# Cavia porcellus SH3KBP1 – Uncharacterized protein

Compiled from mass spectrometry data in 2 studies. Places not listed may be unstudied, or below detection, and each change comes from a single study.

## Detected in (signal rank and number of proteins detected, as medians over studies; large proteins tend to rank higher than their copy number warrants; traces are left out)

  sclera  rank 2500 of 6100 (1 study)
  retina  rank 3600 of 6600 (1 study)
  choroid  rank 4200 of 6700 (1 study)

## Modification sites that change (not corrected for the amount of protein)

  S587 phosphorylation (XP_003466465.2): aortic constriction plus isoproterenol heart failure vs sham control [left ventricle free wall of guinea pig hearts]: 1.7-fold lower (n=4)